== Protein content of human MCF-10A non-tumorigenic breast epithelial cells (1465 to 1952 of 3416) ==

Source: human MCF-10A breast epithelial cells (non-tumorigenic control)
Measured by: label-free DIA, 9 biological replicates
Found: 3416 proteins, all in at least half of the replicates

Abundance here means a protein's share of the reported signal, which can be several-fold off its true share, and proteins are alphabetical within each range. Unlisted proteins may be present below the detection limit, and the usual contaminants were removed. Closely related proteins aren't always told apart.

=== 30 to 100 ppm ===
Gene name	Accession	Name
AASDHPPT	Q9NRN7	L-aminoadipate-semialdehyde dehydrogenase-phosphopantetheinyl transferase
ABCD3	P28288	ATP-binding cassette sub-family D member 3
ABCF1	Q8NE71	ATP-binding cassette sub-family F member 1
ABHD11	Q8NFV4	sn-1-specific diacylglycerol lipase ABHD11
ABHD14B	Q96IU4	Putative protein-lysine deacylase ABHD14B
ACACA	Q13085	Acetyl-CoA carboxylase 1
ACIN1	Q9UKV3	Apoptotic chromatin condensation inducer in the nucleus
ACO1	P21399	Cytoplasmic aconitate hydratase
ACSF3	Q4G176	Malonate--CoA ligase ACSF3, mitochondrial
ACSL4	O60488	Long-chain-fatty-acid--CoA ligase 4
ACY1	Q03154	Aminoacylase-1
ADIRF	Q15847	Adipogenesis regulatory factor
ADSL	P30566	Adenylosuccinate lyase
AGPS	O00116	Alkyldihydroxyacetonephosphate synthase, peroxisomal
AHCYL1	O43865	S-adenosylhomocysteine hydrolase-like protein 1
AKR1A1	P14550	Aldo-keto reductase family 1 member A1
AKR1C2	P52895	Aldo-keto reductase family 1 member C2
AKR7A2	O43488	Aflatoxin B1 aldehyde reductase member 2
AKT2	P31751	RAC-beta serine/threonine-protein kinase
ALDH16A1	Q8IZ83	Aldehyde dehydrogenase family 16 member A1
ANKRD17	O75179	Ankyrin repeat domain-containing protein 17
AP1B1	Q10567	AP-1 complex subunit beta-1
AP2A2	O94973	AP-2 complex subunit alpha-2
AP3B1	O00203	AP-3 complex subunit beta-1
APOO	Q9BUR5	MICOS complex subunit MIC26
APOOL	Q6UXV4	MICOS complex subunit MIC27
ARHGAP1	Q07960	Rho GTPase-activating protein 1
ARPC5L	Q9BPX5	Actin-related protein 2/3 complex subunit 5-like protein
ASNS	P08243	Asparagine synthetase [glutamine-hydrolyzing]
ATP1B1	P05026	Sodium/potassium-transporting ATPase subunit beta-1
ATP2C1	P98194	Calcium-transporting ATPase type 2C member 1
ATP6V1C1	P21283	V-type proton ATPase subunit C 1
ATP6V1E1	P36543	V-type proton ATPase subunit E 1
ATXN10	Q9UBB4	Ataxin-10
ATXN2L	Q8WWM7	Ataxin-2-like protein
B2M	P61769	Beta-2-microglobulin
BABAM1	Q9NWV8	BRISC and BRCA1-A complex member 1
BCCIP	Q9P287	BRCA2 and CDKN1A-interacting protein
BOLA2	Q9H3K6	BolA-like protein 2
BPNT2	Q9NX62	Golgi-resident adenosine 3',5'-bisphosphate 3'-phosphatase
BROX	Q5VW32	BRO1 domain-containing protein BROX
BTF3L4	Q96K17	Transcription factor BTF3 homolog 4
BUD31	P41223	Protein BUD31 homolog
CAB39	Q9Y376	Calcium-binding protein 39
CAMK2D	Q13557	Calcium/calmodulin-dependent protein kinase type II subunit delta
CARM1	Q86X55	Histone-arginine methyltransferase CARM1
CASP1	P29466	Caspase-1
CAT	P04040	Catalase
CAV2	P51636	Caveolin-2
CAVIN3	Q969G5	Caveolae-associated protein 3
CBX5	P45973	Chromobox protein homolog 5
CCAR1	Q8IX12	Cell division cycle and apoptosis regulator protein 1
CCDC47	Q96A33	PAT complex subunit CCDC47
CCDC6	Q16204	Coiled-coil domain-containing protein 6
CD2BP2	O95400	CD2 antigen cytoplasmic tail-binding protein 2
CD46	P15529	Membrane cofactor protein
CD47	Q08722	Leukocyte surface antigen CD47
CDC5L	Q99459	Cell division cycle 5-like protein
CDCP1	Q9H5V8	CUB domain-containing protein 1
CDK1	P06493	Cyclin-dependent kinase 1
CEBPB	P17676	CCAAT/enhancer-binding protein beta
CFL2	Q9Y281	Cofilin-2
CHCHD2/CHCHD2P9	Q9Y6H1	Coiled-coil-helix-coiled-coil-helix domain-containing protein 2
CHCHD4	Q8N4Q1	Mitochondrial intermembrane space import and assembly protein 40
CHD4	Q14839	Chromodomain-helicase-DNA-binding protein 4
CHMP2A	O43633	Charged multivesicular body protein 2a
CHORDC1	Q9UHD1	Cysteine and histidine-rich domain-containing protein 1
CHTOP	Q9Y3Y2	Chromatin target of PRMT1 protein
CLINT1	Q14677	Clathrin interactor 1
CLPTM1	O96005	Putative lipid scramblase CLPTM1
CLPX	O76031	ATP-dependent clpX-like chaperone, mitochondrial
CLTA	P09496	Clathrin light chain A
CLUH	O75153	Clustered mitochondria protein homolog
CNN3	Q15417	Calponin-3
COPE	O14579	Coatomer subunit epsilon
COPG2	Q9UBF2	Coatomer subunit gamma-2
COPS3	Q9UNS2	COP9 signalosome complex subunit 3
COPS5	Q92905	COP9 signalosome complex subunit 5
COPS8	Q99627	COP9 signalosome complex subunit 8
CORO7	P57737	Coronin-7
CPNE1	Q99829	Copine-1
CPOX	P36551	Oxygen-dependent coproporphyrinogen-III oxidase, mitochondrial
CPSF6	Q16630	Cleavage and polyadenylation specificity factor subunit 6
CPSF7	Q8N684	Cleavage and polyadenylation specificity factor subunit 7
CPT1A	P50416	Carnitine O-palmitoyltransferase 1, liver isoform
CRIP2	P52943	Cysteine-rich protein 2
CRKL	P46109	Crk-like protein
CRTAP	O75718	Cartilage-associated protein
CRYZ	Q08257	Quinone oxidoreductase
CSDE1	O75534	Cold shock domain-containing protein E1
CSNK2B	P67870	Casein kinase II subunit beta
CSTF2	P33240	Cleavage stimulation factor subunit 2
CTBP1	Q13363	C-terminal-binding protein 1
CTPS1	P17812	CTP synthase 1
CUL4A	Q13619	Cullin-4A
CUL5	Q93034	Cullin-5
CYP51A1	Q16850	Lanosterol 14-alpha demethylase
DAP	P51397	Death-associated protein 1
DBN1	Q16643	Drebrin
DBNL	Q9UJU6	Drebrin-like protein
DCTN1	Q14203	Dynactin subunit 1
DDX18	Q9NVP1	ATP-dependent RNA helicase DDX18
DDX19A	Q9NUU7	ATP-dependent RNA helicase DDX19A
DDX27	Q96GQ7	Probable ATP-dependent RNA helicase DDX27
DDX42	Q86XP3	ATP-dependent RNA helicase DDX42
DDX50	Q9BQ39	ATP-dependent RNA helicase DDX50
DDX54	Q8TDD1	ATP-dependent RNA helicase DDX54
DDX56	Q9NY93	Probable ATP-dependent RNA helicase DDX56
DDX6	P26196	Probable ATP-dependent RNA helicase DDX6
DERL1	Q9BUN8	Derlin-1
DIABLO	Q9NR28	Diablo IAP-binding mitochondrial protein
DIDO1	Q9BTC0	Death-inducer obliterator 1
DNAJA1	P31689	DnaJ homolog subfamily A member 1
DNAJC2	Q99543	DnaJ homolog subfamily C member 2
DNAJC7	Q99615	DnaJ homolog subfamily C member 7
DNPEP	Q9ULA0	Aspartyl aminopeptidase
DOCK7	Q96N67	Dedicator of cytokinesis protein 7
DPAGT1	Q9H3H5	UDP-N-acetylglucosamine--dolichyl-phosphate N-acetylglucosaminephosphotransferase
DRAP1	Q14919	Dr1-associated corepressor
DST	Q03001	Dystonin
DYNC1LI2	O43237	Cytoplasmic dynein 1 light intermediate chain 2
EBNA1BP2	Q99848	Probable rRNA-processing protein EBP2
ECI2	O75521	Enoyl-CoA delta isomerase 2
EDF1	O60869	Endothelial differentiation-related factor 1
EEF1E1	O43324	Eukaryotic translation elongation factor 1 epsilon-1
EHD2	Q9NZN4	EH domain-containing protein 2
EIF1B/EIF1	O60739	Eukaryotic translation initiation factor 1b
EIF2AK2	P19525	Interferon-induced, double-stranded RNA-activated protein kinase
EIF4G2	P78344	Eukaryotic translation initiation factor 4 gamma 2
ELAC2	Q9BQ52	Zinc phosphodiesterase ELAC protein 2
ELMOD2	Q8IZ81	ELMO domain-containing protein 2
ELP1	O95163	Elongator complex protein 1
EMC2	Q15006	ER membrane protein complex subunit 2
EMC8	O43402	ER membrane protein complex subunit 8
ENDOD1	O94919	Endonuclease domain-containing 1 protein
EPB41L2	O43491	Band 4.1-like protein 2
EPPK1	P58107	Epiplakin
ERMP1	Q7Z2K6	Endoplasmic reticulum metallopeptidase 1
ETFDH	Q16134	Electron transfer flavoprotein-ubiquinone oxidoreductase, mitochondrial
EXOSC9	Q06265	Exosome complex component RRP45
FAHD1	Q6P587	Oxaloacetate tautomerase FAHD1, mitochondrial
FAM120A	Q9NZB2	Constitutive coactivator of PPAR-gamma-like protein 1
FERMT2	Q96AC1	Fermitin family homolog 2
FN1	P02751	Fibronectin
FOXRED1	Q96CU9	FAD-dependent oxidoreductase domain-containing protein 1
FTSJ3	Q8IY81	pre-rRNA 2'-O-ribose RNA methyltransferase FTSJ3
FUBP3	Q96I24	Far upstream element-binding protein 3
FXR1	P51114	RNA-binding protein FXR1
GALE	Q14376	UDP-glucose 4-epimerase
GALNT2	Q10471	Polypeptide N-acetylgalactosaminyltransferase 2
GAR1	Q9NY12	H/ACA ribonucleoprotein complex subunit 1
GBE1	Q04446	1,4-alpha-glucan-branching enzyme
GBF1	Q92538	Golgi-specific brefeldin A-resistance guanine nucleotide exchange factor 1
GCDH	Q92947	Glutaryl-CoA dehydrogenase, mitochondrial
GET3	O43681	ATPase GET3
GGCT	O75223	Gamma-glutamylcyclotransferase
GMFB	P60983	Glia maturation factor beta
GMPPB	Q9Y5P6	Mannose-1-phosphate guanylyltransferase catalytic subunit beta
GNA11	P29992	Guanine nucleotide-binding protein subunit alpha-11
GNAI3	P08754	Guanine nucleotide-binding protein G(i) subunit alpha-3
GNL3	Q9BVP2	Guanine nucleotide-binding protein-like 3
GPHN	Q9NQX3	Gephyrin
GPS1	Q13098	COP9 signalosome complex subunit 1
GPX4	P36969	Phospholipid hydroperoxide glutathione peroxidase GPX4
GRHPR	Q9UBQ7	Glyoxylate reductase/hydroxypyruvate reductase
GRSF1	Q12849	G-rich sequence factor 1
GRWD1	Q9BQ67	Glutamate-rich WD repeat-containing protein 1
GUK1	Q16774	Guanylate kinase
GYG1	P46976	Glycogenin-1
H6PD	O95479	GDH/6PGL endoplasmic bifunctional protein
HDGFL2	Q7Z4V5	Hepatoma-derived growth factor-related protein 2
HEBP1	Q9NRV9	Heme-binding protein 1
HEBP2	Q9Y5Z4	Heme-binding protein 2
HIBCH	Q6NVY1	3-hydroxyisobutyryl-CoA hydrolase, mitochondrial
HLA-B	P01889	HLA class I histocompatibility antigen, B alpha chain
HMGA2	P52926	High mobility group protein HMGI-C
HMGCL	P35914	Hydroxymethylglutaryl-CoA lyase, mitochondrial
HNRNPH2	P55795	Heterogeneous nuclear ribonucleoprotein H2
HNRNPUL1	Q9BUJ2	Heterogeneous nuclear ribonucleoprotein U-like protein 1
HSPA14	Q0VDF9	Heat shock 70 kDa protein 14
HTATSF1	O43719	17S U2 SnRNP complex component HTATSF1
HYPK	Q9NX55	Huntingtin-interacting protein K
IAH1	Q2TAA2	Isoamyl acetate-hydrolyzing esterase 1 homolog
IGF2R	P11717	Cation-independent mannose-6-phosphate receptor
IKBIP	Q70UQ0	Inhibitor of nuclear factor kappa-B kinase-interacting protein
INF2	Q27J81	Inverted formin-2
IPO4	Q8TEX9	Importin-4
IPO9	Q96P70	Importin-9
ISCU	Q9H1K1	Iron-sulfur cluster assembly enzyme ISCU
ITGA5	P08648	Integrin alpha-5
ITGAV	P06756	Integrin alpha-V
JPT1	Q9UK76	Jupiter microtubule associated homolog 1
KDSR	Q06136	3-ketodihydrosphingosine reductase
KIF2A	O00139	Kinesin-like protein KIF2A
KLC1	Q07866	Kinesin light chain 1
KPNA1	P52294	Importin subunit alpha-5
KPNA3	O00505	Importin subunit alpha-4
KPNA6	O60684	Importin subunit alpha-7
LDLR	P01130	Low-density lipoprotein receptor
LEMD2	Q8NC56	LEM domain-containing protein 2
LEMD3	Q9Y2U8	Inner nuclear membrane protein Man1
LIMA1	Q9UHB6	LIM domain and actin-binding protein 1
LLGL1	Q15334	Lethal(2) giant larvae protein homolog 1
LMO7	Q8WWI1	LIM domain only protein 7
LPP	Q93052	Lipoma-preferred partner
LRP1	Q07954	Prolow-density lipoprotein receptor-related protein 1
LRRC40	Q9H9A6	Leucine-rich repeat-containing protein 40
LSM2	Q9Y333	U6 snRNA-associated Sm-like protein LSm2
LUC7L2	Q9Y383	Putative RNA-binding protein Luc7-like 2
M6PR	P20645	Cation-dependent mannose-6-phosphate receptor
MACF1	Q9UPN3	Microtubule-actin cross-linking factor 1, isoforms 1/2/3/4/5
MAGT1	Q9H0U3	Dolichyl-diphosphooligosaccharide--protein glycosyltransferase subunit MAGT1
MAOA	P21397	Amine oxidase [flavin-containing] A
MBNL1	Q9NR56	Muscleblind-like protein 1
MBOAT7	Q96N66	Membrane-bound acylglycerophosphatidylinositol O-acyltransferase MBOAT7
MCTS1	Q9ULC4	Malignant T-cell-amplified sequence 1
METAP1	P53582	Methionine aminopeptidase 1
MGST3	O14880	Glutathione S-transferase 3, mitochondrial
MIA3	Q5JRA6	Transport and Golgi organization protein 1 homolog
MIX23	Q4VC31	Protein MIX23
MLEC	Q14165	Malectin
MMAB	Q96EY8	Corrinoid adenosyltransferase MMAB
MMS19	Q96T76	MMS19 nucleotide excision repair protein homolog
MRPL15	Q9P015	Large ribosomal subunit protein uL15m
MRPL17	Q9NRX2	Large ribosomal subunit protein bL17m
MRPL19	P49406	Large ribosomal subunit protein bL19m
MRPL21	Q7Z2W9	Large ribosomal subunit protein bL21m
MRPL23	Q16540	Large ribosomal subunit protein uL23m
MRPL24	Q96A35	Large ribosomal subunit protein uL24m
MRPL30	Q8TCC3	Large ribosomal subunit protein uL30m
MRPL39	Q9NYK5	Large ribosomal subunit protein mL39
MRPL41	Q8IXM3	Large ribosomal subunit protein mL41
MRPL44	Q9H9J2	Large ribosomal subunit protein mL44
MRPL45	Q9BRJ2	Large ribosomal subunit protein mL45
MRPL46	Q9H2W6	Large ribosomal subunit protein mL46
MRPL48	Q96GC5	Large ribosomal subunit protein mL48
MRPL58	Q14197	Large ribosomal subunit protein mL62
MRPL9	Q9BYD2	Large ribosomal subunit protein bL9m
MRPS15	P82914	Small ribosomal subunit protein uS15m
MRPS18A	Q9NVS2	Large ribosomal subunit protein mL66
MRPS23	Q9Y3D9	Small ribosomal subunit protein mS23
MRPS34	P82930	Small ribosomal subunit protein mS34
MSH6	P52701	DNA mismatch repair protein Msh6
MTREX	P42285	Exosome RNA helicase MTR4
MTX1	Q13505	Metaxin-1
MYCBP	Q99417	c-Myc-binding protein
MYG1	Q9HB07	MYG1 exonuclease
MYO18A	Q92614	Unconventional myosin-XVIIIa
NAA10	P41227	N-alpha-acetyltransferase 10
NAA50	Q9GZZ1	N-alpha-acetyltransferase 50
NAE1	Q13564	NEDD8-activating enzyme E1 regulatory subunit
NAPA	P54920	Alpha-soluble NSF attachment protein
NCBP1	Q09161	Nuclear cap-binding protein subunit 1
NCBP2	P52298	Nuclear cap-binding protein subunit 2
NCEH1	Q6PIU2	Neutral cholesterol ester hydrolase 1
NCSTN	Q92542	Nicastrin
NDUFA11	Q86Y39	NADH dehydrogenase [ubiquinone] 1 alpha subcomplex subunit 11
NDUFA12	Q9UI09	NADH dehydrogenase [ubiquinone] 1 alpha subcomplex subunit 12
NDUFA3	O95167	NADH dehydrogenase [ubiquinone] 1 alpha subcomplex subunit 3
NDUFAB1	O14561	Acyl carrier protein, mitochondrial
NDUFAF3	Q9BU61	NADH dehydrogenase [ubiquinone] 1 alpha subcomplex assembly factor 3
NDUFV3	P56181	NADH dehydrogenase [ubiquinone] flavoprotein 3, mitochondrial
NFIC	P08651	Nuclear factor 1 C-type
NFKB1	P19838	Nuclear factor NF-kappa-B p105 subunit
NHERF1	O14745	Na(+)/H(+) exchange regulatory cofactor NHE-RF1
NIP7	Q9Y221	60S ribosome subunit biogenesis protein NIP7 homolog
NMT1	P30419	Glycylpeptide N-tetradecanoyltransferase 1
NOP16	Q9Y3C1	Nucleolar protein 16
NPC1	O15118	NPC intracellular cholesterol transporter 1
NPTN	Q9Y639	Neuroplastin
NRAS	P01111	GTPase NRas
NRBP1	Q9UHY1	Nuclear receptor-binding protein
NRDC	O43847	Nardilysin
NSUN2	Q08J23	RNA cytosine C(5)-methyltransferase NSUN2
NTPCR	Q9BSD7	Cancer-related nucleoside-triphosphatase
NUDCD1	Q96RS6	NudC domain-containing protein 1
NUDCD2	Q8WVJ2	NudC domain-containing protein 2
NUP107	P57740	Nuclear pore complex protein Nup107
NUP93	Q8N1F7	Nuclear pore complex protein Nup93
NXN	Q6DKJ4	Nucleoredoxin
OPA1	O60313	Dynamin-like GTPase OPA1, mitochondrial
OSBP	P22059	Oxysterol-binding protein 1
P4HA2	O15460	Prolyl 4-hydroxylase subunit alpha-2
PABPN1/BCL2L2	Q86U42	Polyadenylate-binding protein 2
PACSIN2	Q9UNF0	Protein kinase C and casein kinase substrate in neurons protein 2
PACSIN3	Q9UKS6	Protein kinase C and casein kinase substrate in neurons protein 3
PAFAH1B2	P68402	Platelet-activating factor acetylhydrolase IB subunit alpha2
PAIP1	Q9H074	Polyadenylate-binding protein-interacting protein 1
PAK2	Q13177	Serine/threonine-protein kinase PAK 2
PBDC1	Q9BVG4	Protein PBDC1
PCCB	P05166	Propionyl-CoA carboxylase beta chain, mitochondrial
PCK2	Q16822	Phosphoenolpyruvate carboxykinase [GTP], mitochondrial
PCYOX1	Q9UHG3	Prenylcysteine oxidase 1
PDAP1	Q13442	28 kDa heat- and acid-stable phosphoprotein
PDCD10	Q9BUL8	Programmed cell death protein 10
PDHX	O00330	Pyruvate dehydrogenase protein X component, mitochondrial
PDIA5	Q14554	Protein disulfide-isomerase A5
PDLIM7	Q9NR12	PDZ and LIM domain protein 7
PDPR	Q8NCN5	Pyruvate dehydrogenase phosphatase regulatory subunit, mitochondrial
PDXK	O00764	Pyridoxal kinase
PEA15	Q15121	Astrocytic phosphoprotein PEA-15
PELP1	Q8IZL8	Proline-, glutamic acid- and leucine-rich protein 1
PFDN1	O60925	Prefoldin subunit 1
PFKL	P17858	ATP-dependent 6-phosphofructokinase, liver type
PGLS	O95336	6-phosphogluconolactonase
PGM3	O95394	Phosphoacetylglucosamine mutase
PGP	A6NDG6	Glycerol-3-phosphate phosphatase
PLAA	Q9Y263	Phospholipase A-2-activating protein
PLCB3	Q01970	1-phosphatidylinositol 4,5-bisphosphate phosphodiesterase beta-3
PLOD1	Q02809	Procollagen-lysine,2-oxoglutarate 5-dioxygenase 1
PLPBP	O94903	Pyridoxal phosphate homeostasis protein
PNPLA6	Q8IY17	Patatin-like phospholipase domain-containing protein 6
POLDIP2	Q9Y2S7	Polymerase delta-interacting protein 2
POLR1D	P0DPB6	DNA-directed RNA polymerases I and III subunit RPAC2
POLR2H	P52434	DNA-directed RNA polymerases I, II, and III subunit RPABC3
POP1	Q99575	Ribonucleases P/MRP protein subunit POP1
POR	P16435	NADPH--cytochrome P450 reductase
PPCS	Q9HAB8	Phosphopantothenate--cysteine ligase
PPIH	O43447	Peptidyl-prolyl cis-trans isomerase H
PPIL1	Q9Y3C6	Peptidyl-prolyl cis-trans isomerase-like 1
PPM1G	O15355	Protein phosphatase 1G
PPME1	Q9Y570	Protein phosphatase methylesterase 1
PPP1R13L	Q8WUF5	RelA-associated inhibitor
PPP1R14B	Q96C90	Protein phosphatase 1 regulatory subunit 14B
PPP3CA	Q08209	Protein phosphatase 3 catalytic subunit alpha
PPP4C	P60510	Serine/threonine-protein phosphatase 4 catalytic subunit
PPT1	P50897	Palmitoyl-protein thioesterase 1
PPTC7	Q8NI37	Protein phosphatase PTC7 homolog
PQBP1	O60828	Polyglutamine-binding protein 1
PRKAR2A	P13861	cAMP-dependent protein kinase type II-alpha regulatory subunit
PRNP	P04156	Major prion protein
PRPF31	Q8WWY3	U4/U6 small nuclear ribonucleoprotein Prp31
PRPF6	O94906	Pre-mRNA-processing factor 6
PRPS1	P60891	Ribose-phosphate pyrophosphokinase 1
PRRC1	Q96M27	Protein PRRC1
PSPH	P78330	Phosphoserine phosphatase
PTGES2	Q9H7Z7	Prostaglandin E synthase 2
PTGFRN	Q9P2B2	Prostaglandin F2 receptor negative regulator
PTGR3	Q8N4Q0	Prostaglandin reductase 3
PTPA	Q15257	Serine/threonine-protein phosphatase 2A activator
PTPN1	P18031	Tyrosine-protein phosphatase non-receptor type 1
PXN	P49023	Paxillin
PYM1	Q9BRP8	Partner of Y14 and mago
RAB13	P51153	Ras-related protein Rab-13
RAB5B	P61020	Ras-related protein Rab-5B
RAC2	P15153	Ras-related C3 botulinum toxin substrate 2
RAD23A	P54725	UV excision repair protein RAD23 homolog A
RANBP3	Q9H6Z4	Ran-binding protein 3
RAP1GDS1	P52306	Rap1 GTPase-GDP dissociation stimulator 1
RAP2B	P61225	Ras-related protein Rap-2b
RBBP7	Q16576	Histone-binding protein RBBP7
RBM17	Q96I25	Splicing factor 45
RBM3	P98179	RNA-binding protein 3
RBM34	P42696	RNA-binding protein 34
RBM4	Q9BWF3	RNA-binding protein 4
RCN2	Q14257	Reticulocalbin-2
RELA	Q04206	Transcription factor p65
REXO2	Q9Y3B8	Oligoribonuclease, mitochondrial
RFC2	P35250	Replication factor C subunit 2
RHOG	P84095	Rho-related GTP-binding protein RhoG
RIC8A	Q9NPQ8	Chaperone Ric-8A
RIDA	P52758	2-iminobutanoate/2-iminopropanoate deaminase
RMDN1	Q96DB5	Regulator of microtubule dynamics protein 1
RNF213	Q63HN8	E3 ubiquitin-protein ligase RNF213
RNF214	Q8ND24	RING finger protein 214
RNMT	O43148	mRNA cap guanine-N(7) methyltransferase
RO60	P10155	RNA-binding protein RO60
RPA2	P15927	Replication protein A 32 kDa subunit
RPA3	P35244	Replication protein A 14 kDa subunit
RRAGC	Q9HB90	Ras-related GTP-binding protein C
RRP12	Q5JTH9	RRP12-like protein
RRP1B	Q14684	Ribosomal RNA processing protein 1 homolog B
RRP9	O43818	U3 small nucleolar RNA-interacting protein 2
RRS1	Q15050	Ribosome biogenesis regulatory protein homolog
RTCA	O00442	RNA 3'-terminal phosphate cyclase
SACM1L	Q9NTJ5	Phosphatidylinositol-3-phosphatase SAC1
SART1	O43290	U4/U6.U5 tri-snRNP-associated protein 1
SART3	Q15020	Spliceosome associated factor 3, U4/U6 recycling protein
SCO2	O43819	Protein SCO2 homolog, mitochondrial
SCRIB	Q14160	Protein scribble homolog
SEC11A	P67812	Signal peptidase complex catalytic subunit SEC11A
SEC23A	Q15436	Protein transport protein Sec23A
SELENOF	O60613	Selenoprotein F
SEPTIN8	Q92599	Septin-8
SERPINB8	P50452	Serpin B8
SETD3	Q86TU7	Actin-histidine N-methyltransferase
SF3A2	Q15428	Splicing factor 3A subunit 2
SF3B5	Q9BWJ5	Splicing factor 3B subunit 5
SF3B6	Q9Y3B4	Splicing factor 3B subunit 6
SH3BGRL	O75368	Adapter SH3BGRL
SKIC8	Q9GZS3	Superkiller complex protein 8
SLC12A2	P55011	Solute carrier family 12 member 2
SLC25A10	Q9UBX3	Mitochondrial dicarboxylate carrier
SLC2A1	P11166	Solute carrier family 2, facilitated glucose transporter member 1
SLC30A1	Q9Y6M5	Proton-coupled zinc antiporter SLC30A1
SLC35F6	Q8N357	Solute carrier family 35 member F6
SLK	Q9H2G2	STE20-like serine/threonine-protein kinase
SMARCE1	Q969G3	SWI/SNF-related matrix-associated actin-dependent regulator of chromatin subfamily E member 1
SMC1A	Q14683	Structural maintenance of chromosomes protein 1A
SMC3	Q9UQE7	Structural maintenance of chromosomes protein 3
SMU1	Q2TAY7	WD40 repeat-containing protein SMU1
SNAP29	O95721	Synaptosomal-associated protein 29
SNX1	Q13596	Sorting nexin-1
SNX12	Q9UMY4	Sorting nexin-12
SPAG9	O60271	C-Jun-amino-terminal kinase-interacting protein 4
SPINT2	O43291	Kunitz-type protease inhibitor 2
SPTLC1	O15269	Serine palmitoyltransferase 1
SRP54	P61011	Signal recognition particle subunit SRP54
SRRT	Q9BXP5	Serrate RNA effector molecule homolog
SRSF10	O75494	Serine/arginine-rich splicing factor 10
SRSF4	Q08170	Serine/arginine-rich splicing factor 4
SRSF5	Q13243	Serine/arginine-rich splicing factor 5
SRSF9	Q13242	Serine/arginine-rich splicing factor 9
STAT1	P42224	Signal transducer and activator of transcription 1-alpha/beta
STK24	Q9Y6E0	Serine/threonine-protein kinase 24
STT3B	Q8TCJ2	Dolichyl-diphosphooligosaccharide--protein glycosyltransferase subunit STT3B
STX4	Q12846	Syntaxin-4
STX7	O15400	Syntaxin-7
STXBP3	O00186	Syntaxin-binding protein 3
SUN1	O94901	SUN domain-containing protein 1
SUPV3L1	Q8IYB8	ATP-dependent RNA helicase SUPV3L1, mitochondrial
SURF6	O75683	Surfeit locus protein 6
TBCB	Q99426	Tubulin-folding cofactor B
TBL2	Q9Y4P3	Transducin beta-like protein 2
TBL3	Q12788	Transducin beta-like protein 3
TCEA1	P23193	Transcription elongation factor A protein 1
THOC3	Q96J01	THO complex subunit 3
THOP1	P52888	Thimet oligopeptidase
THRAP3	Q9Y2W1	Thyroid hormone receptor-associated protein 3
TIMM21	Q9BVV7	Mitochondrial import inner membrane translocase subunit Tim21
TIPRL	O75663	TIP41-like protein
TJP1	Q07157	Tight junction protein 1
TJP2	Q9UDY2	Tight junction protein 2
TMED4	Q7Z7H5	Transmembrane emp24 domain-containing protein 4
TMEM33	P57088	Transmembrane protein 33
TMOD3	Q9NYL9	Tropomodulin-3
TOP2A	P11388	DNA topoisomerase 2-alpha
TOP2B	Q02880	DNA topoisomerase 2-beta
TOR1AIP2	Q8NFQ8	Torsin-1A-interacting protein 2
TP53BP1	Q12888	TP53-binding protein 1
TPD52	P55327	Tumor protein D52
TPP1	O14773	Tripeptidyl-peptidase 1
TRAPPC3	O43617	Trafficking protein particle complex subunit 3
TRIP10	Q15642	Cdc42-interacting protein 4
TRIP13	Q15645	Pachytene checkpoint protein 2 homolog
TRMT112	Q9UI30	Multifunctional methyltransferase subunit TRM112-like protein
TSN	Q15631	Translin
TSNAX	Q99598	Translin-associated protein X
TUBGCP3	Q96CW5	Gamma-tubulin complex component 3
TWF1	Q12792	Twinfilin-1
TWF2	Q6IBS0	Twinfilin-2
TXNRD2	Q9NNW7	Thioredoxin reductase 2, mitochondrial
U2SURP	O15042	U2 snRNP-associated SURP motif-containing protein
UBA3	Q8TBC4	NEDD8-activating enzyme E1 catalytic subunit
UBA6	A0AVT1	Ubiquitin-like modifier-activating enzyme 6
UBE2E3	Q969T4	Ubiquitin-conjugating enzyme E2 E3
UBL4A	P11441	Ubiquitin-like protein 4A
UBQLN1	Q9UMX0	Ubiquilin-1
UBR4	Q5T4S7	E3 ubiquitin-protein ligase UBR4
UBTF	P17480	Nucleolar transcription factor 1
UBXN1	Q04323	UBX domain-containing protein 1
UCHL1	P09936	Ubiquitin carboxyl-terminal hydrolase isozyme L1
UCHL3	P15374	Ubiquitin carboxyl-terminal hydrolase isozyme L3
UCHL5	Q9Y5K5	Ubiquitin carboxyl-terminal hydrolase isozyme L5
UMPS	P11172	Uridine 5'-monophosphate synthase
UPF1	Q92900	Regulator of nonsense transcripts 1
UPP1	Q16831	Uridine phosphorylase 1
USP39	Q53GS9	Ubiquitin carboxyl-terminal hydrolase 39
USP7	Q93009	Ubiquitin carboxyl-terminal hydrolase 7
UTP14A	Q9BVJ6	U3 small nucleolar RNA-associated protein 14 homolog A
VAMP3	Q15836	Vesicle-associated membrane protein 3
VPS26B	Q4G0F5	Vacuolar protein sorting-associated protein 26B
VTA1	Q9NP79	Vacuolar protein sorting-associated protein VTA1 homolog
WARS1	P23381	Tryptophan--tRNA ligase, cytoplasmic
WDR12	Q9GZL7	Ribosome biogenesis protein WDR12
WDR18	Q9BV38	WD repeat-containing protein 18
WDR36	Q8NI36	WD repeat-containing protein 36
WDR77	Q9BQA1	Methylosome protein WDR77
WDR82	Q6UXN9	WD repeat-containing protein 82
XPNPEP1	Q9NQW7	Xaa-Pro aminopeptidase 1
XPO7	Q9UIA9	Exportin-7
YAP1	P46937	Transcriptional coactivator YAP1
YME1L1	Q96TA2	ATP-dependent zinc metalloprotease YME1L1
ZC3H14	Q6PJT7	Zinc finger CCCH domain-containing protein 14
ZC3H15	Q8WU90	Zinc finger CCCH domain-containing protein 15
ZNF185	O15231	Zinc finger protein 185
ZNF207	O43670	BUB3-interacting and GLEBS motif-containing protein ZNF207
ZRANB2	O95218	Zinc finger Ran-binding domain-containing protein 2